Nestin (Nes) in Rattus norvegicus

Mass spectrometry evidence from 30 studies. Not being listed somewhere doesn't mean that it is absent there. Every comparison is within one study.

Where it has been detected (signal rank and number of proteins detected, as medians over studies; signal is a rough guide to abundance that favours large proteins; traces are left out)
Sertoli cells | rank 190 of 4400 (1 study)
cortical neurons | rank 440 of 4700 (1 study)
primitive heart tube | rank 550 of 7100 (1 study)
C6 cells | rank 280 of 1100 (2 studies, 110 to 450)
oligodendrocyte precursor cells | rank 510 of 3400 (1 study)
glomerulus | rank 820 of 6200 (1 study)
cardiomyocyte-neuron co-culture | rank 750 of 2500 (1 study)
cardiomyocytes | rank 1100 of 4700 (2 studies, 660 to 1600)
heart primordium | rank 1700 of 7200 (1 study)
kidney | rank 2000 of 6200 (4 studies, 1200 to 2700)
heart ventricle | rank 1200 of 2100 (1 study)
spinal cord | rank 2400 of 6900 (2 studies, 930 to 3800)
heart | rank 2400 of 6500 (2 studies, 2300 to 2400)
kidney tubules | rank 2300 of 5900 (1 study)
spermatids | rank 2000 of 4200 (1 study)
spermatocytes | rank 2000 of 4300 (1 study)
lung | rank 2400 of 5100 (3 studies, 1800 to 3200)
neurointermediate lobe of pituitary | rank 3700 of 7400 (2 studies, 3500 to 3900)
atrial cardiomyocytes | rank 3000 of 4400 (1 study)
hippocampus | rank 4200 of 7300 (2 studies, 3600 to 4800)

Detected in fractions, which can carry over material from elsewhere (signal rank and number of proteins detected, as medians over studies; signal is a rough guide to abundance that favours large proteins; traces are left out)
L6 myoblasts, membranes | rank 120 of 6200 (1 study)
cardiomyocytes, membranes and myofilaments | rank 260 of 1500 (1 study)

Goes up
Rbm20 knockout vs wild type, in ventricular heart tissue of 3-week-old rats: 1.8× (n=8)
3 days of differentiation vs undifferentiated myoblasts, in membrane-enriched fraction of rat L6 myoblast cell line differentiated into myotubes: 1.6× (n=3)
Tbx18 transduction vs GFP transduction, in neonatal rat ventricular myocytes in culture: 2.5× (n=5)
spinal cord injury vs sham-operated control, in T10 spinal cord tissue of adult female rats: 4.7× (n=3)

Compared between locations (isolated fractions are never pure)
C6 glioma cells vs astrocytes, in Rattus norvegicus: quantified only in C6 glioma (n=11)
defect callus with scaffold vs contralateral bone, non-diabetic rats, 21 days, in femoral bone tissue of rats: 2× higher (n=4)
defect callus with scaffold vs contralateral bone, diabetic rats, 21 days, in femoral bone tissue of rats: 2× higher (n=4)
tubules vs glomeruli, after ex vivo perifusion, in Rattus norvegicus: 5.8× lower (n=3)

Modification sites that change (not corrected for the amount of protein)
S1026 phosphorylation (P21263): aripiprazole vs untreated, in differentiated rat L6 myotubes: 4× higher (n=4)
S1046 phosphorylation (P21263): hyperosmotic stress vs untreated, in differentiated rat L6 myotubes: 2.1× lower (n=3)
S1049 phosphorylation (P21263): hyperosmotic stress vs untreated, in differentiated rat L6 myotubes: 1.5× lower (n=3)
S1068 phosphorylation (P21263): DNP vs untreated, in differentiated rat L6 myotubes: 3.3× higher (n=4)
S1068 phosphorylation (P21263): hyperosmotic stress vs untreated, in differentiated rat L6 myotubes: 2.3× higher (n=3)
S1071 phosphorylation (P21263): DNP vs untreated, in differentiated rat L6 myotubes: 3.8× higher (n=4)
S1071 phosphorylation (P21263): hyperosmotic stress vs untreated, in differentiated rat L6 myotubes: 2.3× higher (n=3)
S1131 phosphorylation (P21263): aripiprazole vs untreated, in differentiated rat L6 myotubes: 6× higher (n=4)
S1131 phosphorylation (P21263): hyperosmotic stress vs untreated, in differentiated rat L6 myotubes: 5.8× higher (n=3)
S1134 phosphorylation (P21263): hyperosmotic stress vs untreated, in differentiated rat L6 myotubes: 5.5× higher (n=3)
S1216 phosphorylation (P21263): DNP vs untreated, in differentiated rat L6 myotubes: 4× higher (n=4)
S1216 phosphorylation (P21263): aripiprazole vs untreated, in differentiated rat L6 myotubes: 4.9× higher (n=4)
S1247 phosphorylation (P21263): aripiprazole vs untreated, in differentiated rat L6 myotubes: quantified only in aripiprazole (n=4)
S1258 phosphorylation (P21263): hyperosmotic stress vs untreated, in differentiated rat L6 myotubes: 4.7× higher (n=3)
S1873 phosphorylation (P21263): hyperosmotic stress vs untreated, in differentiated rat L6 myotubes: 1.9× higher (n=3)
S388 phosphorylation (P21263): aripiprazole vs untreated, in differentiated rat L6 myotubes: 36× lower (n=4)
S629 phosphorylation (P21263): aripiprazole vs untreated, in differentiated rat L6 myotubes: 3.8× lower (n=4)
S635 phosphorylation (P21263): thapsigargin vs untreated, in differentiated rat L6 myotubes: 6.8× higher (n=4)
S642 phosphorylation (P21263): thapsigargin vs untreated, in differentiated rat L6 myotubes: 4.7× higher (n=4)
S642 phosphorylation (P21263): hyperosmotic stress vs untreated, in differentiated rat L6 myotubes: 2.3× higher (n=3)
S685 phosphorylation (P21263): hyperosmotic stress vs untreated, in differentiated rat L6 myotubes: 8.2× lower (n=3)
S784 phosphorylation (P21263): DNP vs untreated, in differentiated rat L6 myotubes: 2× higher (n=4)
S784 phosphorylation (P21263): aripiprazole vs untreated, in differentiated rat L6 myotubes: 1.7× higher (n=4)
S855 phosphorylation (P21263): hyperosmotic stress vs untreated, in differentiated rat L6 myotubes: 1.9× higher (n=3)
S858 phosphorylation (P21263): hyperosmotic stress vs untreated, in differentiated rat L6 myotubes: 1.9× higher (n=3)
S861 phosphorylation (P21263): hyperosmotic stress vs untreated, in differentiated rat L6 myotubes: 1.8× lower (n=3)
S903 phosphorylation (P21263): thapsigargin vs untreated, in differentiated rat L6 myotubes: 7.8× higher (n=4)
S924 phosphorylation (P21263): thapsigargin vs untreated, in differentiated rat L6 myotubes: 2.5× higher (n=4)
S924 phosphorylation (P21263): hyperosmotic stress vs untreated, in differentiated rat L6 myotubes: 1.5× higher (n=3)
S927 phosphorylation (P21263): DNP vs untreated, in differentiated rat L6 myotubes: 1.9× higher (n=4)
S927 phosphorylation (P21263): thapsigargin vs untreated, in differentiated rat L6 myotubes: 2.7× higher (n=4)
S927 phosphorylation (P21263): hyperosmotic stress vs untreated, in differentiated rat L6 myotubes: 10× lower (n=3)
S957 phosphorylation (P21263): thapsigargin vs untreated, in differentiated rat L6 myotubes: 2.1× higher (n=4)
S957 phosphorylation (P21263): hyperosmotic stress vs untreated, in differentiated rat L6 myotubes: 2.9× higher (n=3)
S960 phosphorylation (P21263): thapsigargin vs untreated, in differentiated rat L6 myotubes: 2.9× higher (n=4)
S960 phosphorylation (P21263): hyperosmotic stress vs untreated, in differentiated rat L6 myotubes: 4.2× higher (n=3)
T385 phosphorylation (P21263): DNP vs untreated, in differentiated rat L6 myotubes: 11× lower (n=4)
T389 phosphorylation (P21263): TPA vs untreated, in differentiated rat L6 myotubes: 3.7× lower (n=3)
T389 phosphorylation (P21263): hyperosmotic stress vs untreated, in differentiated rat L6 myotubes: 3.9× lower (n=3)
T624 phosphorylation (P21263): aripiprazole vs untreated, in differentiated rat L6 myotubes: 4.5× higher (n=4)